Title: Anionic phospholipids in mouse Neuro2A Piezo1-knockout cells transfected with a tdTomato control vector

Neuro2A is a mouse neuroblastoma line. Here a version lacking the mechanosensitive channel PIEZO1 was transiently transfected with a plasmid expressing only the red fluorescent protein tdTomato, as a control for other constructs. Lipids were extracted from whole cells and measured by reversed-phase LC-MS/MS in negative ion mode, which mainly detects acidic lipids such as phosphatidylinositol (PI), phosphatidylglycerol (PG), phosphatidic acid (PA) and their lyso forms.

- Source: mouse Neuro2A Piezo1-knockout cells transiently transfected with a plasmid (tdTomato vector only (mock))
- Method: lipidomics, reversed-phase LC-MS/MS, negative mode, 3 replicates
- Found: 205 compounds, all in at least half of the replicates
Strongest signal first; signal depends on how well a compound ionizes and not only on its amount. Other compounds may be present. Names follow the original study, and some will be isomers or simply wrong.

PI 38:4; PI 36:2; PI 38:3; PI 36:1; PI 38:2; LPI 18:0; PG 36:2; PI 38:5; LPI 18:1; PG 34:1; PI 34:1.
PG 36:1; LPI 20:4; PI 34:0; LPG 18:1; PI 36:4; PI 34:2; PI 38:1; PI 40:5; PI 36:3; PG 38:2; LPI 20:3.
LPI 20:2; PA 36:1; PG 34:2; LPA 24:1; LPI 16:0; PI 40:4; PG 40:7; LPA 18:1; PA 34:1; PI 40:6; PG 34:0.
PG 32:1; PI 40:3; LPG 18:0; PG 38:3; PA 36:2; LPG 16:0; LPI 20:1; PG 36:3; PI 36:0; LPA 16:0; PI 40:2.
PA 38:4; PI 40:7; PI 32:1; PA 32:0; PG 32:0; PI 32:0; LPA 18:0; PA 32:1; PA 38:3; PG 36:0; LPI 18:2.
PA 30:0; PI 38:6; PA 38:2; PG 38:1; PA 46:4; PA 44:4; PI 38:0; LPI 16:1; PA 44:3; PG 40:1; PG 30:0.
LPA 20:4; PA 46:8; PG 42:1; PA 34:0; PG 40:6; LPG 20:1; LPI 22:5; LPA 16:1; PG 38:4; LPG 16:1; PA 46:6.
PG 38:5; PA 34:2; PA 42:3; LPA 20:1; PI 40:1; PG 40:2; LPI 20:0; PA 46:9; PG 38:6; LPI 22:6; LPA 18:2.
LPI 22:4; PA 46:3; PA 48:4; LPA 20:3; PA 40:3; PA 38:1; PG 48:10; PG 42:8; LPA 14:0; PG 40:5; PG 44:7.
PA 28:2; PG 40:3; PA 46:11; LPG 14:0; PI 36:5; PG 44:12; LPA 20:2; PI 40:0; PA 38:5; PA 48:11; PG 38:7.
PG 42:2; LPG 18:2; PA 28:0; PG 40:4; PG 48:11; PA 44:9; LPG 20:2; LPI 20:5; PG 36:4; PA 40:2; PG O-34:1.
PG 46:7; PA 48:1; PA 48:3; PA 36:3; LPA 22:6; PA 42:2; PA 48:0; LPG 24:0; PI 42:2; LPA 22:5; LPA 24:0.
PI 32:2; PA 30:1; LPI 22:2; PA 36:4; PA 44:8; PG 40:8; PI 42:6; PA 42:1; PI 30:0; PG 32:2; LPI 18:3.
PI 42:5; PA 46:7; PG 34:3; PI 34:3; PA 42:6; PA 40:1; PG 44:9; LPG 20:4; PG 44:11; PI 42:7; LPG 20:3.
PI 42:3; LPA 22:4; PI 48:0; PA 40:5; LPI 14:0; PI 42:4; LPI 22:1; LPI 22:3; PI 42:1; PI 34:4; LPG 22:5.
PA 48:10; PG 42:7; PG 42:10; PG 30:1; PA 48:12; PA 46:10; LPA 22:1; PG 48:7; PA 38:0; PI 44:0; PA 48:5.
PA 40:6; PA 32:2; LPA 20:0; PA 46:2; PA 42:8; PG 38:0; PA 42:5; PA 38:6; PA 40:4; LPA 20:5; PI 30:1.
PG 48:1: seen in 2 of 3; PG 48:12; PI 42:0; PI 44:1; PA 36:0: seen in 2 of 3; LPA 22:2; LPG 22:1; PA 40:0; PI 42:10; PG 48:2; PG 36:5.
LPG 22:0 or LPG 22:6; LPA 22:3; LPA 18:3; PA 34:3; LPG 20:0; PA 42:0; LPI 14:1.

Phosphatidylinositol species lead the list, with PI 38:4 (most likely the 18:0/20:4 species typical of mammalian cells) well ahead of the rest, followed by PI 36:2 and PI 38:3. Lysophosphatidylinositols such as LPI 18:0 and LPI 18:1 and PG species such as PG 36:2 and PG 34:1 also rank high. The lipid sum compositions give total carbons and double bonds only, not the individual chains.